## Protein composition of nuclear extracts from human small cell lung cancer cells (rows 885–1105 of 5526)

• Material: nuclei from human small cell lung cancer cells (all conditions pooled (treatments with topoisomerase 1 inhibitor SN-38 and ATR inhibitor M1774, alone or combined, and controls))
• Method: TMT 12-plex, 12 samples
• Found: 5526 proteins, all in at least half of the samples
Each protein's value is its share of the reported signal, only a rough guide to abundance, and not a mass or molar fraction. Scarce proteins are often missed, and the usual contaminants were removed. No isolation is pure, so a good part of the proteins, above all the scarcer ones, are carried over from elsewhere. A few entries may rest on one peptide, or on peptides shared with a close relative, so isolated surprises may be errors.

rank	gene name	protein	share (%)
885	TFAM	Transcription factor A, mitochondrial	0.025
886	BRIX1	Ribosome biogenesis protein BRX1 homolog	0.025
887	BZW2	eIF5-mimic protein 1	0.025
888	SMU1	WD40 repeat-containing protein SMU1	0.025
889	CSTF1	Cleavage stimulation factor subunit 1	0.025
890	INTS1	Integrator complex subunit 1	0.025
891	GSPT1	Eukaryotic peptide chain release factor GTP-binding subunit ERF3A	0.025
892	MRPL44	Large ribosomal subunit protein mL44	0.025
893	DDOST	Dolichyl-diphosphooligosaccharide--protein glycosyltransferase 48 kDa subunit	0.024
894	DPYSL4	Dihydropyrimidinase-related protein 4	0.024
895	MSH3	DNA mismatch repair protein Msh3	0.024
896	BOP1	Ribosome biogenesis protein BOP1	0.024
897	NBN	Nibrin	0.024
898	UTP20	Small subunit processome component 20 homolog	0.024
899	EMG1	Ribosomal RNA small subunit methyltransferase NEP1	0.024
900	SF3A2	Splicing factor 3A subunit 2	0.024
901	MAPT	Microtubule-associated protein tau	0.024
902	DHX16	Pre-mRNA-splicing factor ATP-dependent RNA helicase DHX16	0.024
903	EHD1	EH domain-containing protein 1	0.024
904	CUL4A	Cullin-4A	0.024
905	RBM28	RNA-binding protein 28	0.024
906	HTATSF1	17S U2 SnRNP complex component HTATSF1	0.024
907	RPL17	Large ribosomal subunit protein uL22	0.024
908	CYFIP2	Cytoplasmic FMR1-interacting protein 2	0.024
909	RFC5	Replication factor C subunit 5	0.024
910	ATP13A1	Endoplasmic reticulum transmembrane helix translocase	0.024
911	SGTA	Small glutamine-rich tetratricopeptide repeat-containing protein alpha	0.024
912	BZW1	eIF5-mimic protein 2	0.024
913	CD2AP	CD2-associated protein	0.024
914	SSBP1	Single-stranded DNA-binding protein, mitochondrial	0.024
915	NOP14	Nucleolar protein 14	0.024
916	JPT2	Jupiter microtubule associated homolog 2	0.024
917	PDCD10	Programmed cell death protein 10	0.024
918	SNRPG	Small nuclear ribonucleoprotein G	0.024
919	VAPB	Vesicle-associated membrane protein-associated protein B/C	0.024
920	DARS2	Aspartate--tRNA ligase, mitochondrial	0.024
921	FKBP8	Peptidyl-prolyl cis-trans isomerase FKBP8	0.024
922	CAPN2	Calpain-2 catalytic subunit	0.024
923	TXNDC5	Thioredoxin domain-containing protein 5	0.024
924	TOMM34	Mitochondrial import receptor subunit TOM34	0.024
925	ANXA2	Annexin A2	0.023
926	UBE2K	Ubiquitin-conjugating enzyme E2 K	0.023
927	RPL18A	Large ribosomal subunit protein eL20	0.023
928	CSDE1	Cold shock domain-containing protein E1	0.023
929	PAFAH1B1	Platelet-activating factor acetylhydrolase IB subunit beta	0.023
930	HMGN1	Non-histone chromosomal protein HMG-14	0.023
931	DLST	Dihydrolipoyllysine-residue succinyltransferase component of 2-oxoglutarate dehydrogenase complex, mitochondrial	0.023
932	PNPT1	Polyribonucleotide nucleotidyltransferase 1, mitochondrial	0.023
933	UBA2	SUMO-activating enzyme subunit 2	0.023
934	AKAP8	A-kinase anchor protein 8	0.023
935	NUCB1	Nucleobindin-1	0.023
936	FABP5	Fatty acid-binding protein 5	0.023
937	SEC23B	Protein transport protein Sec23B	0.023
938	PSMA4	Proteasome subunit alpha type-4	0.023
939	DRG1	Developmentally-regulated GTP-binding protein 1	0.023
940	NUP188	Nucleoporin NUP188	0.023
941	SCAF11	Protein SCAF11	0.023
942	CTPS1	CTP synthase 1	0.023
943	EXOSC10	Exosome complex component 10	0.023
944	RNASEH2A	Ribonuclease H2 subunit A	0.023
945	ARID2	AT-rich interactive domain-containing protein 2	0.023
946	CORO1A	Coronin-1A	0.023
947	TBL1XR1	F-box-like/WD repeat-containing protein TBL1XR1	0.023
948	RPS13	Small ribosomal subunit protein uS15	0.023
949	NRAS	GTPase NRas	0.023
950	BAZ1A	Bromodomain adjacent to zinc finger domain protein 1A	0.023
951	TSFM	Elongation factor Ts, mitochondrial	0.023
952	PDAP1	28 kDa heat- and acid-stable phosphoprotein	0.023
953	VRK1	Serine/threonine-protein kinase VRK1	0.023
954	NDUFV1	NADH dehydrogenase [ubiquinone] flavoprotein 1, mitochondrial	0.023
955	WDR33	pre-mRNA 3' end processing protein WDR33	0.023
956	UBE2N	Ubiquitin-conjugating enzyme E2 N	0.023
957	RPS19	Small ribosomal subunit protein eS19	0.023
958	WBP11	WW domain-binding protein 11	0.023
959	RPL19	Large ribosomal subunit protein eL19	0.023
960	ATP6V0A1	V-type proton ATPase 116 kDa subunit a 1	0.023
961	CCDC124	Coiled-coil domain-containing protein 124	0.023
962	TRMT10C	tRNA methyltransferase 10 homolog C	0.023
963	POLR2D	DNA-directed RNA polymerase II subunit RPB4	0.023
964	UFL1	E3 UFM1-protein ligase 1	0.023
965	NDUFA10	NADH dehydrogenase [ubiquinone] 1 alpha subcomplex subunit 10, mitochondrial	0.023
966	ELAVL4	ELAV-like protein 4	0.023
967	RPN2	Dolichyl-diphosphooligosaccharide--protein glycosyltransferase subunit 2	0.022
968	FKBP3	Peptidyl-prolyl cis-trans isomerase FKBP3	0.022
969	EIF6	Eukaryotic translation initiation factor 6	0.022
970	CBX8	Chromobox protein homolog 8	0.022
971	HSD17B12	Very-long-chain 3-oxoacyl-CoA reductase	0.022
972	PACSIN1	Protein kinase C and casein kinase substrate in neurons protein 1	0.022
973	PRMT1	Protein arginine N-methyltransferase 1	0.022
974	SNRNP27	U4/U6.U5 small nuclear ribonucleoprotein 27 kDa protein	0.022
975	KHDRBS3	KH domain-containing, RNA-binding, signal transduction-associated protein 3	0.022
976	PSAP	Prosaposin	0.022
977	WDR36	WD repeat-containing protein 36	0.022
978	SRRM1	Serine/arginine repetitive matrix protein 1	0.022
979	PPP2R5D	Serine/threonine-protein phosphatase 2A 56 kDa regulatory subunit delta isoform	0.022
980	DNMT3A	DNA (cytosine-5)-methyltransferase 3A	0.022
981	ZC3H18	Zinc finger CCCH domain-containing protein 18	0.022
982	EIF2S1	Eukaryotic translation initiation factor 2 subunit 1	0.022
983	MFAP1	Microfibrillar-associated protein 1	0.022
984	CNPY3	Protein canopy homolog 3	0.022
985	MTHFD2	Bifunctional methylenetetrahydrofolate dehydrogenase/cyclohydrolase, mitochondrial	0.022
986	ATP5F1C	ATP synthase F(1) complex subunit gamma, mitochondrial	0.022
987	NCKAP1	Nck-associated protein 1	0.022
988	LSM4	U6 snRNA-associated Sm-like protein LSm4	0.022
989	SRSF5	Serine/arginine-rich splicing factor 5	0.022
990	SCP2	Sterol carrier protein 2	0.022
991	VIRMA	Protein virilizer homolog	0.022
992	ATP6V0D1	V-type proton ATPase subunit d 1	0.022
993	SRPRB	Signal recognition particle receptor subunit beta	0.022
994	ARHGEF2	Rho guanine nucleotide exchange factor 2	0.022
995	PAF1	RNA polymerase II-associated factor 1 homolog	0.022
996	DOCK7	Dedicator of cytokinesis protein 7	0.022
997	EPB41	Protein 4.1	0.022
998	NAPA	Alpha-soluble NSF attachment protein	0.022
999	RAE1	mRNA export factor RAE1	0.022
1000	CTNNA1	Catenin alpha-1	0.022
1001	CPNE3	Copine-3	0.022
1002	AKAP9	A-kinase anchor protein 9	0.022
1003	RFX3	Transcription factor RFX3	0.022
1004	SLC25A6	ADP/ATP translocase 3	0.022
1005	CCDC50	Coiled-coil domain-containing protein 50	0.022
1006	UBAP2L	Ubiquitin-associated protein 2-like	0.022
1007	PSMA7	Proteasome subunit alpha type-7	0.022
1008	APMAP	Adipocyte plasma membrane-associated protein	0.022
1009	ARHGDIA	Rho GDP-dissociation inhibitor 1	0.022
1010	EIF5	Eukaryotic translation initiation factor 5	0.022
1011	HMOX2	Heme oxygenase 2	0.022
1012	MRPL1	Large ribosomal subunit protein uL1m	0.022
1013	TCOF1	Treacle protein	0.022
1014	AGPS	Alkyldihydroxyacetonephosphate synthase, peroxisomal	0.022
1015	ZNF24	Zinc finger protein 24	0.022
1016	RPL21	Large ribosomal subunit protein eL21	0.022
1017	PQBP1	Polyglutamine-binding protein 1	0.022
1018	RPRD2	Regulation of nuclear pre-mRNA domain-containing protein 2	0.022
1019	RPRD1A	Regulation of nuclear pre-mRNA domain-containing protein 1A	0.021
1020	HARS1	Histidine--tRNA ligase, cytoplasmic	0.021
1021	VDAC3	Non-selective voltage-gated ion channel VDAC3	0.021
1022	LYAR	Cell growth-regulating nucleolar protein	0.021
1023	CACNA2D1	Voltage-dependent calcium channel subunit alpha-2/delta-1	0.021
1024	ACTR1A	Alpha-centractin	0.021
1025	ASH2L	Set1/Ash2 histone methyltransferase complex subunit ASH2	0.021
1026	CUL3	Cullin-3	0.021
1027	SEPHS1	Selenide, water dikinase 1	0.021
1028	CTNNBL1	Beta-catenin-like protein 1	0.021
1029	ATP5PF	ATP synthase peripheral stalk subunit F6, mitochondrial	0.021
1030	ATP5PO	ATP synthase peripheral stalk subunit OSCP, mitochondrial	0.021
1031	FSD1	Fibronectin type III and SPRY domain-containing protein 1	0.021
1032	PPIL4	Peptidyl-prolyl cis-trans isomerase-like 4	0.021
1033	KDM2A	Lysine-specific demethylase 2A	0.021
1034	ASNS	Asparagine synthetase [glutamine-hydrolyzing]	0.021
1035	EIF3C	Eukaryotic translation initiation factor 3 subunit C	0.021
1036	GARS1	Glycine--tRNA ligase	0.021
1037	ESF1	ESF1 homolog	0.021
1038	DNAJC11	DnaJ homolog subfamily C member 11	0.021
1039	CAMK2B	Calcium/calmodulin-dependent protein kinase type II subunit beta	0.021
1040	ALDOC	Fructose-bisphosphate aldolase C	0.021
1041	GNAI3	Guanine nucleotide-binding protein G(i) subunit alpha-3	0.021
1042	ZCCHC8	Zinc finger CCHC domain-containing protein 8	0.021
1043	ANXA5	Annexin A5	0.021
1044	NUF2	Kinetochore protein Nuf2	0.021
1045	SCML2	Sex comb on midleg-like protein 2	0.021
1046	UQCRB	Cytochrome b-c1 complex subunit 7	0.021
1047	SBDS	Ribosome maturation protein SBDS	0.021
1048	CPT2	Carnitine O-palmitoyltransferase 2, mitochondrial	0.021
1049	SAE1	SUMO-activating enzyme subunit 1	0.021
1050	GRWD1	Glutamate-rich WD repeat-containing protein 1	0.021
1051	ERP44	Endoplasmic reticulum resident protein 44	0.021
1052	H2BC12L	Histone H2B type F-S	0.021
1053	CNBP	CCHC-type zinc finger nucleic acid binding protein	0.021
1054	ARPC2	Actin-related protein 2/3 complex subunit 2	0.02
1055	DNAJA3	DnaJ homolog subfamily A member 3, mitochondrial	0.02
1056	PTPN6	Tyrosine-protein phosphatase non-receptor type 6	0.02
1057	LGALS3BP	Galectin-3-binding protein	0.02
1058	DBNL	Drebrin-like protein	0.02
1059	RPS26	Small ribosomal subunit protein eS26	0.02
1060	STAU1	Double-stranded RNA-binding protein Staufen homolog 1	0.02
1061	GRIPAP1	GRIP1-associated protein 1	0.02
1062	RFC3	Replication factor C subunit 3	0.02
1063	NOL10	Nucleolar protein 10	0.02
1064	STT3A	Dolichyl-diphosphooligosaccharide--protein glycosyltransferase subunit STT3A	0.02
1065	PHF14	PHD finger protein 14	0.02
1066	DYNC1LI1	Cytoplasmic dynein 1 light intermediate chain 1	0.02
1067	UBE2S	Ubiquitin-conjugating enzyme E2 S	0.02
1068	BRD7	Bromodomain-containing protein 7	0.02
1069	RBBP5	Retinoblastoma-binding protein 5	0.02
1070	ADD1	Alpha-adducin	0.02
1071	CYP51A1	Lanosterol 14-alpha demethylase	0.02
1072	CDK11B	Cyclin-dependent kinase 11B	0.02
1073	IDH3A	Isocitrate dehydrogenase [NAD] subunit alpha, mitochondrial	0.02
1074	LAMB1	Laminin subunit beta-1	0.02
1075	SYT1	Synaptotagmin-1	0.02
1076	PSME3	Proteasome activator complex subunit 3	0.02
1077	LCP1	Plastin-2	0.02
1078	SEC63	Translocation protein SEC63 homolog	0.02
1079	AK2	Adenylate kinase 2, mitochondrial	0.02
1080	OSBPL8	Oxysterol-binding protein-related protein 8	0.02
1081	KPNA2	Importin subunit alpha-1	0.02
1082	PMPCB	Mitochondrial-processing peptidase subunit beta	0.02
1083	CTSD	Cathepsin D	0.02
1084	MECP2	Methyl-CpG-binding protein 2	0.02
1085	CDK2	Cyclin-dependent kinase 2	0.02
1086	LSM8	U6 snRNA-associated Sm-like protein LSm8	0.02
1087	SMPD4	Sphingomyelin phosphodiesterase 4	0.02
1088	TALDO1	Transaldolase	0.02
1089	BRD2	Bromodomain-containing protein 2	0.02
1090	ANP32E	Acidic leucine-rich nuclear phosphoprotein 32 family member E	0.019
1091	IARS2	Isoleucine--tRNA ligase, mitochondrial	0.019
1092	ARL6IP1	ADP-ribosylation factor-like protein 6-interacting protein 1	0.019
1093	AP2A1	AP-2 complex subunit alpha-1	0.019
1094	PIPOX	Peroxisomal sarcosine oxidase	0.019
1095	BAG5	BAG family molecular chaperone regulator 5	0.019
1096	CDC73	Parafibromin	0.019
1097	PFN2	Profilin-2	0.019
1098	RPL34	Large ribosomal subunit protein eL34	0.019
1099	NDUFS2	NADH dehydrogenase [ubiquinone] iron-sulfur protein 2, mitochondrial	0.019
1100	SEC22B	Vesicle-trafficking protein SEC22b	0.019
1101	MAK16	Protein MAK16 homolog	0.019
1102	NOVA1	RNA-binding protein Nova-1	0.019
1103	LRBA	Lipopolysaccharide-responsive and beige-like anchor protein	0.019
1104	THOC5	THO complex subunit 5	0.019
1105	WTAP	Pre-mRNA-splicing regulator WTAP	0.019